At5g64816, Uncharacterized protein At5g64816, Arabidopsis thaliana

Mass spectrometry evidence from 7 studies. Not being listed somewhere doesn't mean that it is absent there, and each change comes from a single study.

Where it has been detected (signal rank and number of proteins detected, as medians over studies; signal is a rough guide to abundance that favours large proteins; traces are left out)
seedling — rank 2500 of 5400 (5 studies, 2000 to 4300)
seed — rank 3700 of 7800 (1 study)

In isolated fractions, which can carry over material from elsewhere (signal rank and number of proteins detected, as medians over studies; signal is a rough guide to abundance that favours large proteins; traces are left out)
seed, polysomes — rank 1500 of 6400 (1 study)